Bacillus subtilis rnhC – Ribonuclease HIII [P94541]

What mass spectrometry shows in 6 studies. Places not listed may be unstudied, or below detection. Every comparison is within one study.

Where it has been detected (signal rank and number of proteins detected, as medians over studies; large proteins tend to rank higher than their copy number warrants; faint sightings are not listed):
- spores; #790 of 1800 (1 study)
- cultured cells; #1000 of 1700 (4 studies, 860 to 1300)
- pellicle biofilm; #1500 of 2500 (1 study)

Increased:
- 3% ethanol (60 min) vs untreated — Bacillus subtilis PY79 wild-type cells — 1.5-fold (n=3)